== Bos taurus DHX29 (ATP-dependent RNA helicase DHX29) ==

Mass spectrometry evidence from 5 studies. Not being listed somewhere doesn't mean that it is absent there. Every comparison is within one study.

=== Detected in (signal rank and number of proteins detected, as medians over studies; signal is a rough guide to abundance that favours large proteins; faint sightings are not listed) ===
granulosa cells | no. 1900 of 4100 (1 study)
anterior pituitary | no. 2400 of 3800 (1 study)
kidney | no. 2800 of 5200 (1 study)
arcuate nucleus | no. 2800 of 4300 (1 study)

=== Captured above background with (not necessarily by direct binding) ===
immunoprecipitates from bovine testis; anti-alpha4s pull-down vs OX8 control antibody pull-down: 3.6-fold (n=4)